## PLS1 – Plastin 1 in Felis catus

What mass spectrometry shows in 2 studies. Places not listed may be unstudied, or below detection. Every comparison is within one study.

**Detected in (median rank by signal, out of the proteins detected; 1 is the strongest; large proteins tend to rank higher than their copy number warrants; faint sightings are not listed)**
* connective tissue; rank 190 of 1800 (1 study)
* renal cortex; rank 1000 of 2600 (1 study)
* skeletal muscle; rank 1400 of 2100 (1 study)
* renal medulla; rank 1600 of 2400 (1 study)